Title: atx-2 Ataxin-2 homolog, Caenorhabditis elegans

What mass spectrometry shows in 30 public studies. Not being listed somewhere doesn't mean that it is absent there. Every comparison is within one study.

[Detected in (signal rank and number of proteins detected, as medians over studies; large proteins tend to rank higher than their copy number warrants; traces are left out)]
- whole body [rank 970 of 5100 (8 studies, middle half 790 to 1200)]
- gonad [rank 710 of 2500 (1 study)]
- whole animal [rank 1000 of 4700 (4 studies, 810 to 1400)]
- whole organism [rank 1000 of 4100 (6 studies, 690 to 1800)]
- dauer larva [rank 1100 of 3100 (1 study)]
- L4 larva [rank 1200 of 3800 (2 studies, 1000 to 1400)]
- young adult [rank 1500 of 5400 (1 study)]
- intestine [rank 930 of 2100 (1 study)]
- gravid adult [rank 1200 of 3400 (1 study)]
- embryo [rank 940 of 1900 (1 study)]
- larva [rank 1400 of 3300 (1 study)]
- adult worm [rank 1400 of 2100 (1 study)]

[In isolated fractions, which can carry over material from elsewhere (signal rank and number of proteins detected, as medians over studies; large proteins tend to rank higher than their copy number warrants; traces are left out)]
- L4 larva, mitochondria [rank 1300 of 5900 (1 study)]

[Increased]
- UV-B (60 mJ/cm2, 6 h) vs mock treatment, in whole L1 larvae of Caenorhabditis elegans lin-52(n771) mutants: 1.6-fold (n=5)
- daf-2(e1370) vs wild type, both at day 15 of adulthood, in whole adult C. elegans worms: 2.1-fold (n=4)

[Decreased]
- day 6 vs day 0, wild type, in insoluble protein aggregates from Caenorhabditis elegans: 2.2-fold (n=3)
- day 15 vs day 1 of adulthood, wild type, in whole adult C. elegans worms: 2.3-fold (n=4)
- adult day 12 vs adult day 2, both control RNAi, in whole adult Caenorhabditis elegans worms fed E. coli HT115: 1.5-fold (n=5)
- D76N β2-microglobulin expression vs control strain, in whole day-5 adult Caenorhabditis elegans (smg-1 background strain PD8120) grown at 25°C: 3.3-fold (n=3)

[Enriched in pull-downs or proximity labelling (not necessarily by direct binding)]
- MSTR-1::TurboID pull-down vs wild-type N2 (no TurboID), in streptavidin pull-downs from L4-stage Caenorhabditis elegans worms grown on OP50 with biotin at 25 C: quantified only in MSTR-1 TurboID (n=3)
- DAF-16::TurboID pull-down vs control line pull-down, wild-type background, in streptavidin pull-downs of biotinylated proteins from whole Caenorhabditis elegans animals: 27-fold (n=3)
- DAF-16::TurboID pull-down in daf-2(e1370) vs control line pull-down, in streptavidin pull-downs of biotinylated proteins from whole Caenorhabditis elegans animals: 35-fold (n=3)

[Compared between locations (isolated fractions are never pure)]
- gonad vs intestine, in Caenorhabditis elegans: 2-fold higher (n=3)